# Human serum metabolites in severe COVID-19 within five days of onset versus SARS-CoV-2-negative patients

Residual clinical serum from patients tested for SARS-CoV-2 was analysed by targeted LC-MS/MS for polar metabolites. Positive patients were sampled within five days of symptom onset, before their illness peaked. Severe means they later needed ventilation or intensive care, or died. Controls were RT-PCR-negative patients, and the groups were not excluded for other illnesses.

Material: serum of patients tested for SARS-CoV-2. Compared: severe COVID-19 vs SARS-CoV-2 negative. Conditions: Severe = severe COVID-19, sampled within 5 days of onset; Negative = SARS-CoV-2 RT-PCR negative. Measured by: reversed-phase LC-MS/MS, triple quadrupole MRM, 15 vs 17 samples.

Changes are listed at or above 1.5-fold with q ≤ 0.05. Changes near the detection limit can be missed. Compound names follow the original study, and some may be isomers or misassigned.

Of 72 compounds compared, 3 were higher and 2 lower in “Severe” than in “Negative”.

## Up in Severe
Adenylosuccinic acid: 4.8x, 15/15 agree; Kynurenic acid: 2.6x, 15/15 agree; Kynurenine: 1.9x, 15/15 agree.

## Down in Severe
Carnosine: 2.1x, 13/15 agree; Choline: 1.6x, 15/15 agree.

Kynurenine and kynurenic acid come from tryptophan through indoleamine 2,3-dioxygenase, an enzyme induced by interferon-gamma, so their rise fits an early interferon response. Adenylosuccinate, an intermediate of de novo purine synthesis, shows the largest increase. Carnosine, a dipeptide mainly stored in skeletal muscle, is lower.